== Equus caballus phosphoglucomutase-1 isoform X2 (XP_014595593.1) ==

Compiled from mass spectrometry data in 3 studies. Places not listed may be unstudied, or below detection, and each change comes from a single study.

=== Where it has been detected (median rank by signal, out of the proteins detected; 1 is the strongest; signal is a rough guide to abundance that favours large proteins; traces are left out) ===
• gluteal muscle | #18 of 310 (1 study)
• conceptus | #200 of 730 (1 study)

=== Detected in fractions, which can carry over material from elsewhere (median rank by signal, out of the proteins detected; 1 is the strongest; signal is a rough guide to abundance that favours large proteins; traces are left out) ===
• uterine fluid, extracellular vesicles | #170 of 950 (1 study)